Title: ubh-1, Ubiquitin carboxyl-terminal hydrolase in Caenorhabditis elegans

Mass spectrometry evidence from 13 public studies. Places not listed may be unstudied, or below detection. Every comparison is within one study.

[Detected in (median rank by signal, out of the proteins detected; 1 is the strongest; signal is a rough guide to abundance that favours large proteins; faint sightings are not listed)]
  whole animal: rank 1400 of 5200 (2 studies, 1200 to 1700)
  dauer larva: rank 1100 of 3100 (1 study)
  embryo: rank 1000 of 1900 (1 study)
  whole organism: rank 2200 of 4500 (3 studies, 1300 to 2300)
  whole body: rank 3200 of 5100 (4 studies, 3000 to 3600)
  young adult: rank 3700 of 5400 (1 study)

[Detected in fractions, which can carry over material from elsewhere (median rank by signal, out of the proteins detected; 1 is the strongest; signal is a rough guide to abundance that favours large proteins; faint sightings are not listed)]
  whole-animal lysate, soluble fraction: rank 1000 of 4000 (1 study)

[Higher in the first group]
  added Sip1 vs no added chaperone — insoluble fraction of lysate from non-synchronized hsp-17 deletion Caenorhabditis elegans heated at 37 °C — 2.1-fold (n=4)
  adult day 12 vs adult day 2, both control RNAi — whole adult Caenorhabditis elegans worms fed E. coli HT115 — 1.5-fold (n=5)

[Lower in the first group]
  5-Ph-IAA-AM (SNA-3 degron depletion) vs DMSO — embryo extracts of C. elegans expressing GFP-tagged SNA-2 and auxin-degron-tagged SNA-3 — 2-fold (n=2)
  L3 larvae (exiting dauer) vs dauer larvae — whole daf-2(e1370) mutant Caenorhabditis elegans larvae — 8.4-fold (n=3)